== MAPK8IP1 (C-Jun-amino-terminal kinase-interacting protein 1) in Homo sapiens [Q9UQF2] ==

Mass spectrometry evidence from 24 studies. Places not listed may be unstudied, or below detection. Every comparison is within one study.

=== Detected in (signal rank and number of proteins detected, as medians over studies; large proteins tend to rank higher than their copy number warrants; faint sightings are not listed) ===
• iPSC-derived dopaminergic neurons; rank 380 of 8800 (1 study)
• right atrial appendage; rank 1400 of 3900 (1 study)
• NB1 cells; rank 2700 of 6700 (1 study)
• CA1 region of hippocampus; rank 2400 of 5300 (1 study)
• hippocampus; rank 2600 of 5300 (1 study)
• induced neurons; rank 3800 of 7800 (2 studies, 2300 to 5200)
• MAST109 cells; rank 4000 of 8700 (1 study)
• Mast97 cells; rank 4100 of 8700 (1 study)
• iPSC-derived neural cells; rank 4900 of 8300 (1 study)
• SH-SY5Y cells; rank 4700 of 7500 (3 studies, 2800 to 5400)
• KCNR cells; rank 5300 of 8700 (1 study)
• prefrontal cortex; rank 5400 of 8500 (1 study)
• iPSC-derived neuronal cells; rank 5200 of 7600 (1 study)

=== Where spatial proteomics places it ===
• nucleus; NCI-H1975 cells, NCI-H2009 cells

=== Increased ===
• cortical organoids (IDMA medium) vs undifferentiated iPSCs — 10-week cortical organoids differentiated from human induced pluripotent stem cells vs human induced pluripotent stem cells (UCLiOO017-A-1 line) — quantified only in IDMA organoid (n=3)
• cortical organoids (BrainPhys medium) vs undifferentiated iPSCs — 10-week cortical organoids differentiated from human induced pluripotent stem cells vs human induced pluripotent stem cells (UCLiOO017-A-1 line) — quantified only in BrainPhys organoid (n=3)
• 14 days of differentiation (PBS) vs undifferentiated — human neural stem cells differentiated in culture for 14 days vs human neural stem cells in culture — quantified only in PBS (n=3)
• MG132 vs DMSO in complete medium — human HEK293T cells — 2.7× (n=4)
• MLN4924 vs DMSO in complete medium — human HEK293T cells — 2.4× (n=4)
• MG132 vs DMSO in cysteine-free medium — human HEK293T cells — 3× (n=4)
• MLN4924 vs DMSO in cysteine-free medium — human HEK293T cells — 2.6× (n=4)
• Ngn2-induced neurons (18 days) vs hiPSCs — human hiPSC-derived Ngn2-induced neurons vs human hiPSCs — 13× (n=2)
• day 6 vs day 0 of neuronal differentiation — H9 human embryonic stem cells differentiating into induced neurons by NGN2 induction — 1.8× (n=2)
• day 8 vs day 0 of neuronal differentiation — H9 human embryonic stem cells differentiating into induced neurons by NGN2 induction — 3× (n=2)
• day 10 vs day 0 of neuronal differentiation — H9 human embryonic stem cells differentiating into induced neurons by NGN2 induction — 3.5× (n=2)
• day 12 vs day 0 of neuronal differentiation — H9 human embryonic stem cells differentiating into induced neurons by NGN2 induction — 4.2× (n=2)
• day 7 of neuronal induction vs undifferentiated iPSCs — human iPSC-derived cells carrying doxycycline-inducible NGN2, cultured feeder-free — quantified only in Day 7 neurons (n=3)
• day 14 of neuronal induction vs undifferentiated iPSCs — human iPSC-derived cells carrying doxycycline-inducible NGN2, cultured feeder-free — quantified only in Day 14 neurons (n=3)
• day 7 of neuronal differentiation vs undifferentiated iPSCs — human KOLF2.1J iPSCs differentiated into neurons in culture — 2.7× (n=5)
• day 10 of neuronal differentiation vs undifferentiated iPSCs — human KOLF2.1J iPSCs differentiated into neurons in culture — 2.6× (n=5)
• day 14 of neuronal differentiation vs undifferentiated iPSCs — human KOLF2.1J iPSCs differentiated into neurons in culture — 2.6× (n=5)
• day 21 of neuronal differentiation vs undifferentiated iPSCs — human KOLF2.1J iPSCs differentiated into neurons in culture — 2.5× (n=5)
• day 28 of neuronal differentiation vs undifferentiated iPSCs — human KOLF2.1J iPSCs differentiated into neurons in culture — 2.9× (n=5)
• day 5 vs day 0 of doxycycline-induced NGN3 differentiation — human NGN3-inducible iPSC-derived neurons (NGN3m line) differentiated in culture — quantified only in Day 5 (n=3)
• day 5 vs day 3 of doxycycline-induced NGN3 differentiation — human NGN3-inducible iPSC-derived neurons (NGN3m line) differentiated in culture — quantified only in Day 5 (n=3)
• day 3 vs day 0 of neuronal induction, 2D culture — human ReNcell neural stem cells differentiated into neurons — 2.8× (n=2)
• day 8 vs day 0 of neuronal induction, 2D culture — human ReNcell neural stem cells differentiated into neurons — 2.3× (n=2)
• day 18 vs day 0 of neuronal induction, 2D culture — human ReNcell neural stem cells differentiated into neurons — 1.7× (n=2)
• day 3 vs day 0 of neuronal induction, 3D culture — human ReNcell neural stem cells differentiated into neurons — 1.5× (n=2)
• differentiated vs undifferentiated, wild type — human SH-SY5Y neuroblastoma cells — quantified only in Diff WT (n=3)
• 8 days vs 0 min of differentiation — human pluripotent stem cells differentiating into cerebral organoids — 2.6× (n=4)

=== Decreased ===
• day 2 vs day 0 of neuronal differentiation — H9 human embryonic stem cells differentiating into induced neurons by NGN2 induction — 1.3× (n=2)
• compound T (48 h) vs DMSO — human NCI-H660 cells — quantified only in H660 DMSO (n=3)
• 4 days vs 0 min of differentiation — human pluripotent stem cells differentiating into cerebral organoids — 1.7× (n=4)

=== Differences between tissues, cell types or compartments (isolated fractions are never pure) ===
• neurites vs somata, wild-type ZNF804A — Homo sapiens iPSC-derived cortical neurons — 1.8× higher (n=5)